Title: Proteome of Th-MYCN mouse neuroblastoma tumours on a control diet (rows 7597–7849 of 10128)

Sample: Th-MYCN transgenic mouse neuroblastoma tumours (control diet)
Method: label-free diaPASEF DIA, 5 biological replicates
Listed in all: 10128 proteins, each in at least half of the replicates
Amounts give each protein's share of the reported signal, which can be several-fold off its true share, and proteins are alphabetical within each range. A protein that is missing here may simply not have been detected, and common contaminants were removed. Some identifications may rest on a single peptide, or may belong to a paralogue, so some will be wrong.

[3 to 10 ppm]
gene_name	protein_id	protein_name
Ablim2	Q8BL65	Actin-binding LIM protein 2
Acad10	Q8K370	Acyl-CoA dehydrogenase family member 10
Adamts2	Q8C9W3	A disintegrin and metalloproteinase with thrombospondin motifs 2
Adcy3	Q8VHH7	Adenylate cyclase type 3
Adcy8	P97490	Adenylate cyclase type 8
AI182371	A0A2I3BRQ1	Expressed sequence AI182371
Akr1c14	Q91WT7	3-alpha-hydroxysteroid dehydrogenase type 1
Akr1c6	P70694	Estradiol 17 beta-dehydrogenase 5
Alg6	Q3TAE8	Dolichyl pyrophosphate Man9GlcNAc2 alpha-1,3-glucosyltransferase
Ankrd11	E9Q4F7	Ankyrin repeat domain-containing protein 11
Ap5z1	Q3U829	AP-5 complex subunit zeta-1
Aptx	Q7TQC5	Aprataxin
Arhgap29	Q8CGF1	Rho GTPase-activating protein 29
Arhgap32	Q811P8	Rho GTPase-activating protein 32
Ark2c	E9QAU8	E3 ubiquitin-protein ligase ARK2C
Atp11b	Q6DFW5	Phospholipid-transporting ATPase IF
Atp2b2	Q9R0K7	Plasma membrane calcium-transporting ATPase 2
Bcl9l	Q67FY2	B-cell CLL/lymphoma 9-like protein
Bloc1s3	Q5U5M8	Biogenesis of lysosome-related organelles complex 1 subunit 3
Bloc1s4	Q8VED2	Biogenesis of lysosome-related organelles complex 1 subunit 4
Blzf1	Q8R2X8	Golgin-45
C1qtnf5	Q8K479	Complement C1q tumor necrosis factor-related protein 5
Cacng1	O70578	Voltage-dependent calcium channel gamma-1 subunit
Cacng4	Q9JJV4	Voltage-dependent calcium channel gamma-4 subunit
Card19	Q9D1I2	Caspase recruitment domain-containing protein 19
Carmil1	Q6EDY6	F-actin-uncapping protein LRRC16A
Ccndbp1	Q3TVC7	Cyclin-D1-binding protein 1
Ccpg1	Q640L3	Cell cycle progression protein 1
Cd300lg	Q1ERP8	CMRF35-like molecule 9
Cda	P56389	Cytidine deaminase
Cdc42ep1	Q91W92	Cdc42 effector protein 1
Cdca3	Q99M54	Cell division cycle-associated protein 3
Cdyl	Q9WTK2	Chromodomain Y-like protein
Cenpk	Q9ESN5	Centromere protein K
Cenpo	Q8K015	Centromere protein O
Cep83	Q9D5R3	Centrosomal protein of 83 kDa
Cers4	Q9D6J1	Ceramide synthase 4
Chmp5	Q9D7S9	Charged multivesicular body protein 5
Cidea	O70302	Lipid transferase CIDEA
Clcn4	Q61418	H(+)/Cl(-) exchange transporter 4
Cldn5	O54942	Claudin-5
Cmklr1	P97468	Chemerin-like receptor 1
Cmtm7	Q9ESD6	CKLF-like MARVEL transmembrane domain-containing protein 7
Cntrob	Q8CB62	Centrobin
Col5a1	O88207	Collagen alpha-1(V) chain
Cox18	Q8VC74	Cytochrome c oxidase assembly protein COX18, mitochondrial
Crppa	Q5RJG7	D-ribitol-5-phosphate cytidylyltransferase
Dcaf10	A2AKB9	DDB1- and CUL4-associated factor 10
Deptor	Q570Y9	DEP domain-containing mTOR-interacting protein
Dgcr6	O35347	Protein DGCR6
Dgkk	F6UUZ3	Diacylglycerol kinase
Dlx6	P70397	Homeobox protein DLX-6
Dpp4	P28843	Dipeptidyl peptidase 4
Dusp28	Q8BTR5	Dual specificity phosphatase 28
Dync2i2	Q5U4F6	Cytoplasmic dynein 2 intermediate chain 2
Eapp	Q5BU09	E2F-associated phosphoprotein
Ece1	Q4PZA2	Endothelin-converting enzyme 1
Ehhadh	Q9DBM2	Peroxisomal bifunctional enzyme
Eif2ak3	Q9Z2B5	Eukaryotic translation initiation factor 2-alpha kinase 3
Eif4ebp2	P70445	Eukaryotic translation initiation factor 4E-binding protein 2
Elovl6	Q920L5	Very long chain fatty acid elongase 6
Enpp5	Q9EQG7	Ectonucleotide pyrophosphatase/phosphodiesterase family member 5
Eola1	Q9D1F3	Protein EOLA1
Epcam	Q99JW5	Epithelial cell adhesion molecule
Esp34	A8R0W6	Exocrine gland secreted peptide 34
Fam193a	M0QWZ1	
Fam193b	Q3U2K0	Protein FAM193B
Fam43a	Q8BUP8	Protein FAM43A
Fat1	A0A087WRT4	FAT atypical cadherin 1
Fbrs	A0A1N9PTV1	Fibrosin
Fbxo11	Q7TPD1	F-box only protein 11
Fbxo4	Q8CHQ0	F-box only protein 4
Fbxo9	Q8BK06	F-box only protein 9
Fgf13	P70377	Fibroblast growth factor 13
Fkbp7	O54998	Peptidyl-prolyl cis-trans isomerase FKBP7
Flywch1	Q8CI03	FLYWCH-type zinc finger-containing protein 1
Fry	E9Q8I9	Protein furry homolog
Gabbr1	Q9WV18	Gamma-aminobutyric acid type B receptor subunit 1
Gatad1	Q920S3	GATA zinc finger domain-containing protein 1
Gnaz	O70443	Guanine nucleotide-binding protein G(z) subunit alpha
Gnb4	P29387	Guanine nucleotide-binding protein subunit beta-4
Gstm6	O35660	Glutathione S-transferase Mu 6
Gtf3c6	Q9D8P7	General transcription factor 3C polypeptide 6
Haus7	Q8BKT8	HAUS augmin-like complex subunit 7
Hint3	Q9CPS6	Adenosine 5'-monophosphoramidase HINT3
Hspb6	Q5EBG6	Heat shock protein beta-6
Icmt	Q9EQK7	Protein-S-isoprenylcysteine O-methyltransferase
Ifih1	Q8R5F7	Interferon-induced helicase C domain-containing protein 1
Ift20	Q61025	Intraflagellar transport protein 20 homolog
Igkv12-44	A0A140T8M2	Immunoglobulin kappa variable 12-44
Ino80c	Q8BHA0	INO80 complex subunit C
Ints15	Q8BGA7	Integrator complex subunit 15
Itga7	Q61738	Integrin alpha-7
Jun	P05627	Transcription factor Jun
Kat6b	Q8BRB7	Histone acetyltransferase KAT6B
Kctd12b	Q8C7J6	Potassium channel tetramerisation domain containing 12b
Kdm2b	Q6P1G2	Lysine-specific demethylase 2B
Kdm4a	Q8BW72	Lysine-specific demethylase 4A
Klc4	Q9DBS5	Kinesin light chain 4
Krit1	Q6S5J6	Krev interaction trapped protein 1
L3hypdh	Q9CXA2	Trans-L-3-hydroxyproline dehydratase
L3mbtl2	P59178	Lethal(3)malignant brain tumor-like protein 2
Large1	Q9Z1M7	Xylosyl- and glucuronyltransferase LARGE1
Lrrc8d	Q8BGR2	Volume-regulated anion channel subunit LRRC8D
Lyz1	P17897	Lysozyme C-1
Maff	O54791	Transcription factor MafF
Maneal	Q6P1J0	Glycoprotein endo-alpha-1,2-mannosidase-like protein
Map2k5	Q9WVS7	Dual specificity mitogen-activated protein kinase kinase 5
Mapk12	O08911	Mitogen-activated protein kinase 12
Mcf2l	E9PXE1	Guanine nucleotide exchange factor DBS
Med9	Q8VCS6	Mediator of RNA polymerase II transcription subunit 9
Mgp	P19788	Matrix Gla protein
Mindy3	Q9CV28	Ubiquitin carboxyl-terminal hydrolase MINDY-3
Mllt3	A2AM29	Protein AF-9
Mrnip	Q9D1F5	MRN complex-interacting protein
Mtbp	Q8BJS8	Mdm2-binding protein
Mterf3	Q8R3J4	Transcription termination factor 3, mitochondrial
Mtmr14	Q8VEL2	Phosphatidylinositol-3,5-bisphosphate 3-phosphatase MTMR14
Mturn	Q8CGA4	Maturin
Mxra7	Q9CZH7	Matrix-remodeling-associated protein 7
Myd88	P22366	Myeloid differentiation primary response protein MyD88
Mysm1	Q69Z66	Deubiquitinase MYSM1
Nagpa	Q8BJ48	N-acetylglucosamine-1-phosphodiester alpha-N-acetylglucosaminidase
Nat8l	Q3UGX3	N-acetylaspartate synthetase
Nat9	Q3UG98	Alpha/beta-tubulin-N-acetyltransferase 9
Nol4l	Q3UH85	Nucleolar protein 4-like
Npr2	Q6VVW5	Atrial natriuretic peptide receptor 2
Nrde2	Q80XC6	Nuclear exosome regulator NRDE2
Nsun7	Q14AW5	Putative methyltransferase NSUN7
Nthl1	O35980	Endonuclease III-like protein 1
Nudt8	Q9CR24	Mitochondrial coenzyme A diphosphatase NUDT8
Odf2	A3KGV1	Outer dense fiber protein 2
Otud3	B1AZ99	OTU domain-containing protein 3
P01647	P01647	Ig kappa chain V-V region HP 124E1
P01675	P01675	Ig kappa chain V-VI region XRPC 44
P01741	P01741	Ig heavy chain V region
P3h3	Q8CG70	Prolyl 3-hydroxylase 3
Paip2	Q9D6V8	Polyadenylate-binding protein-interacting protein 2
Pak5	Q8C015	Serine/threonine-protein kinase PAK 5
Pbxip1	Q3TVI8	Pre-B-cell leukemia transcription factor-interacting protein 1
Pdp1	Q3UV70	[Pyruvate dehydrogenase [acetyl-transferring]]-phosphatase 1, mitochondrial
Pgap4	Q91YV9	GPI-N-acetylgalactosamine transferase PGAP4
Phactr2	B1AVN9	Phosphatase and actin regulator
Phkg2	Q9DB30	Phosphorylase b kinase gamma catalytic chain, liver/testis isoform
Pik3r2	O08908	Phosphatidylinositol 3-kinase regulatory subunit beta
Pikfyve	Q9Z1T6	1-phosphatidylinositol 3-phosphate 5-kinase
Pja1	O55176	E3 ubiquitin-protein ligase Praja-1
Plekha2	Q9ERS5	Pleckstrin homology domain-containing family A member 2
Plekho1	Q9JIY0	Pleckstrin homology domain-containing family O member 1
Plscr1	Q9JJ00	Phospholipid scramblase 1
Plxnb1	Q8CJH3	Plexin-B1
Pms1	Q8K119	PMS1 homolog 1, mismatch repair system component
Prg4	Q9JM99	Proteoglycan 4
Prkab2	Q6PAM0	5'-AMP-activated protein kinase subunit beta-2
Proc	P33587	Vitamin K-dependent protein C
Pros1	Q08761	Vitamin K-dependent protein S
Ptprg	Q05909	Receptor-type tyrosine-protein phosphatase gamma
Ptprm	P28828	Receptor-type tyrosine-protein phosphatase mu
Pttg1	Q9CQJ7	Securin
Q8VE95	Q8VE95	UPF0598 protein C8orf82 homolog
Q9D7E4	Q9D7E4	UPF0449 protein C19orf25 homolog
R3hdm4	Q4VBF2	R3H domain-containing protein 4
Rab38	Q8QZZ8	Ras-related protein Rab-38
Radx	Q8C779	RPA-related protein RADX
Rassf2	Q8BMS9	Ras association domain-containing protein 2
Rcsd1	Q3UZA1	CapZ-interacting protein
Rflnb	Q5SVD0	Refilin-B
Ring1	O35730	E3 ubiquitin-protein ligase RING1
Rlf	A2A7F4	Rearranged L-myc fusion sequence
Rnf121	Q8R1Z9	E3 ubiquitin ligase Rnf121
Rnf13	O54965	E3 ubiquitin-protein ligase RNF13
Rsbn1l	D3Z0K6	Round spermatid basic protein 1-like
Rundc1	Q0VDN7	RUN domain-containing protein 1
Sac3d1	A6H687	SAC3 domain-containing protein 1
Scgb2b2	Q6UGQ3	Secretoglobin family 2B member 2
Scn3a	A2ASI5	Sodium channel protein type 3 subunit alpha
Scyl3	Q9DBQ7	Protein-associating with the carboxyl-terminal domain of ezrin
Sdhaf1	Q3U276	Succinate dehydrogenase assembly factor 1, mitochondrial
Sec14l1	A8Y5H7	SEC14-like protein 1
Sema4c	Q64151	Semaphorin-4C
Sema4d	O09126	Semaphorin-4D
Sgcg	P82348	Gamma-sarcoglycan
Sh2b1	Q91ZM2	SH2B adapter protein 1
Sh3bp2	Q06649	SH3 domain-binding protein 2
Shank3	Q4ACU6	SH3 and multiple ankyrin repeat domains protein 3
Simc1	E9Q6E9	SUMO-interacting motif-containing protein 1
Slc35c2	Q8VCX2	Solute carrier family 35 member C2
Slc37a2	Q9WU81	Glucose-6-phosphate exchanger SLC37A2
Slfn9	B1ARD6	Schlafen family member 9
Smg7	Q5RJH6	Nonsense-mediated mRNA decay factor SMG7
Smoc2	Q8CD91	SPARC-related modular calcium-binding protein 2
Snrnp35	Q9D384	U11/U12 small nuclear ribonucleoprotein 35 kDa protein
Spata13	Q5DU57	Spermatogenesis-associated protein 13
Spop	Q6ZWS8	Speckle-type POZ protein
St8sia2	O35696	Alpha-2,8-sialyltransferase 8B
Stard3	Q61542	StAR-related lipid transfer protein 3
Stard4	Q99JV5	StAR-related lipid transfer protein 4
Stat6	P52633	Signal transducer and transcription activator 6
Stim2	P83093	Stromal interaction molecule 2
Stk16	O88697	Serine/threonine-protein kinase 16
Stk35	Q80ZW0	Serine/threonine-protein kinase 35
Sumf1	Q8R0F3	Formylglycine-generating enzyme
Supt20h	Q7TT00	Transcription factor SPT20 homolog
Suv39h2	Q9EQQ0	Histone-lysine N-methyltransferase SUV39H2
Syt5	Q9R0N5	Synaptotagmin-5
Tada3	Q8R0L9	Transcriptional adapter 3
Taf11	Q99JX1	Transcription initiation factor TFIID subunit 11
Tamalin	Q9JJA9	General receptor for phosphoinositides 1-associated scaffold protein
Tceal1	Q921P9	Transcription elongation factor A protein-like 1
Terf1	P70371	Telomeric repeat-binding factor 1
Tesc	Q9JKL5	Calcineurin B homologous protein 3
Tfdp1	Q08639	Transcription factor Dp-1
Themis2	Q91YX0	Protein THEMIS2
Timm10b	Q9WV96	Mitochondrial import inner membrane translocase subunit Tim10 B
Tle3	Q08122	Transducin-like enhancer protein 3
Tm7sf3	Q9CRG1	Transmembrane 7 superfamily member 3
Tmcc1	Q69ZZ6	Transmembrane and coiled-coil domains protein 1
Tmem120b	Q3TA38	Transmembrane protein 120B
Tmem129	Q8K304	E3 ubiquitin-protein ligase TM129
Tmem208	Q9CR96	Transmembrane protein 208
Tmsb15b2	A2AF31	Thymosin beta
Tnik	B2RQ80	non-specific serine/threonine protein kinase
Tnrc6b	Q8BKI2	Trinucleotide repeat-containing gene 6B protein
Traf2	P39429	TNF receptor-associated factor 2
Trappc10	Q3TLI0	Trafficking protein particle complex subunit 10
Trappc14	Q3UTZ3	Trafficking protein particle complex subunit 14
Trerf1	Q8BXJ2	Transcriptional-regulating factor 1
Triobp	Q99KW3	TRIO and F-actin-binding protein
Trpm7	Q923J1	Transient receptor potential cation channel subfamily M member 7
Tspan2	Q922J6	Tetraspanin-2
Ttc19	Q8CC21	Tetratricopeptide repeat protein 19, mitochondrial
Ttc8	Q8VD72	Tetratricopeptide repeat protein 8
Ubn2	Q80WC1	Ubinuclein-2
Usp31	E9Q6Y8	ubiquitinyl hydrolase 1
Vps13b	Q80TY5	Intermembrane lipid transfer protein VPS13B
Was	P70315	Actin nucleation-promoting factor WAS
Yaf2	Q99LW6	YY1-associated factor 2
Zbed4	Q80WQ9	Zinc finger BED domain-containing protein 4
Zbed5	B2RPU8	SCAN domain containing 3
Zbtb38	Q3LR78	Zinc finger and BTB domain-containing protein 38
Zc4h2	Q68FG0	Zinc finger C4H2 domain-containing protein
Zfand2b	Q91X58	AN1-type zinc finger protein 2B
Zfp334	A2A4U6	Zinc finger protein 334
Zfp60	Q8K0D9	Zinc finger protein 60
Zfp825	A0A1Y7VK00	Zinc finger protein 825
Zg16	Q8K0C5	Zymogen granule membrane protein 16
Zhx3	Q8C0Q2	Zinc fingers and homeoboxes protein 3
Znf32	Q80V23	Zinc finger protein 32
Znf592	Q8BHZ4	Zinc finger protein 592
Znf608	Q56A10	Zinc finger protein 608
Znf618	Q80YY7	Zinc finger protein 618
Znf654	Q9DAU9	Zinc finger protein 654
Zrsr2-ps1	Q64707	U2 small nuclear ribonucleoprotein auxiliary factor 35 kDa subunit-related protein 2-like